Title: Uncharacterized protein (LTBP1), Bos taurus

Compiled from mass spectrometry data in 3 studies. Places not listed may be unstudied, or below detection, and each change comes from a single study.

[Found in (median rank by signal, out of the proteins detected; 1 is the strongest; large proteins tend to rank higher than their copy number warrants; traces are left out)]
  cumulus cells	rank 1300 of 2100 (1 study)

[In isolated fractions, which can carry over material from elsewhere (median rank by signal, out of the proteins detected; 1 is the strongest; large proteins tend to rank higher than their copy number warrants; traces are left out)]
  ovarian cortex, decellularized extracellular matrix	rank 270 of 1900 (1 study)
  ovarian medulla, decellularized extracellular matrix	rank 380 of 2200 (1 study)

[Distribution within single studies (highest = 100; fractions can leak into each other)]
  ovarian cortex decellularized extracellular matrix 100, ovarian medulla decellularized extracellular matrix 62, oviduct decellularized extracellular matrix 20, endometrium decellularized extracellular matrix 9

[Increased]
  TNFα/IL-6/sIL-6R cytokines vs untreated — culture medium of knee articular cartilage explants from 1-2-week-old calves — 21-fold (n=3)
  injury plus cytokines vs untreated — culture medium of knee articular cartilage explants from 1-2-week-old calves — 24-fold (n=3)
  dexamethasone vs untreated — culture medium of knee articular cartilage explants from 1-2-week-old calves — 7.4-fold (n=3)
  dexamethasone vs none, both after mechanical injury — culture medium of knee articular cartilage explants from 1-2-week-old calves — 4.8-fold (n=3)

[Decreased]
  dexamethasone vs none, both with injury plus cytokines — culture medium of knee articular cartilage explants from 1-2-week-old calves — 2.3-fold (n=3)

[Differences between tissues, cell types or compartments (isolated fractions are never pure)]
  endometrium vs oviduct — Bos taurus decellularized extracellular matrix — 2.1-fold lower (n=10)